# SCO3652 – Membrane protein in Streptomyces coelicolor

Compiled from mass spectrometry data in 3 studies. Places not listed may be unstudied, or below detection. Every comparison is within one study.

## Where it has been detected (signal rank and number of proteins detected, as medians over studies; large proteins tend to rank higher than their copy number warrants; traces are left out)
- cultured cells	#950 of 2000 (3 studies, 940 to 1100)

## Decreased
- Streptomyces coelicolor colonies grown on SFM agar | strain 2H1I vs wild type | 2.5× (n=3)
- Streptomyces coelicolor colonies grown on SFM agar | strain 9H1A vs wild type | 3.9× (n=3)